**Liver lipids in mouse offspring fed high-fat versus control diet, born to lean mothers**

Male C57BL/6 mice born to mothers on a control diet were fed either a high-fat or a control diet after weaning, and their PBS-perfused livers were analysed by shotgun lipidomics. The mice carry floxed Hif1a alleles without Cre and so are genetically wild type for this comparison.

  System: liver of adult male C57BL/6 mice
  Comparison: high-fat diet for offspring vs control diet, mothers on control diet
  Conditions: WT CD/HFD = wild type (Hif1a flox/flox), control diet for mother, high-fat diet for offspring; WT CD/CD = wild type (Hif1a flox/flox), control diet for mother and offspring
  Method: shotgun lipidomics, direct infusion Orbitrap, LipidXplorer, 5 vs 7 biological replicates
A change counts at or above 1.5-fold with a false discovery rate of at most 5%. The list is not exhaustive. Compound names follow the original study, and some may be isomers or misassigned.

Of 339 compounds compared, 22 were higher and 4 lower in “WT CD/HFD” than in “WT CD/CD”.

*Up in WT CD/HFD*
TG 53:1: 9.5×, 5/5 agree; TG 51:1: 5.2×, 5/5 agree; TG 51:2: 4.8×, 5/5 agree; TG 57:2: 4.4×, 3/3 agree; TG 53:2: 4.3×, 5/5 agree; TG 51:3: 3.2×, 5/5 agree; Cer 18:1;O2/22:0: 2.9×, 5/5 agree; TG 52:2: 2.7×, 5/5 agree; Cer 18:1;O2/20:0: 2.4×, 5/5 agree; PE 38:1: 2.4×, 5/5 agree; DG 36:0: 2.3×, 5/5 agree; TG 56:2: 2.3×, 5/5 agree; PC 42:6: 2.2×, 5/5 agree; TG 58:2: 2.1×, 5/5 agree; DG 38:1: 2.1×, 5/5 agree; PE 38:2: 1.9×, 5/5 agree; PC 38:1: 1.8×, 5/5 agree; PC 40:4: 1.8×, 5/5 agree; HexCer 18:1;O2/20:0: 1.7×, 5/5 agree; PC 40:6: 1.7×, 5/5 agree; PE 38:4: 1.6×, 5/5 agree; PC 38:4: 1.6×, 5/5 agree.

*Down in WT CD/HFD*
LPC 16:1: 2.6×, 5/5 agree; PG 36:3: 2.1×, 5/5 agree; HexCer 18:1;O2/24:1: 1.9×, 5/5 agree; PG 34:2: 1.7×, 5/5 agree.

The rises concentrate in triacylglycerols with few double bonds, many of them odd-chain (TG 53:1, 51:1, 51:2), along with diacylglycerols and ceramides with 20:0 and 22:0 acyl chains, lipid classes often linked to hepatic insulin resistance. Several phosphatidylcholines and phosphatidylethanolamines carrying polyunsaturated chains also increase, while LPC 16:1 and some phosphatidylglycerols fall. Values are mol% of identified lipids, so changes are in share of total lipid, not absolute amounts.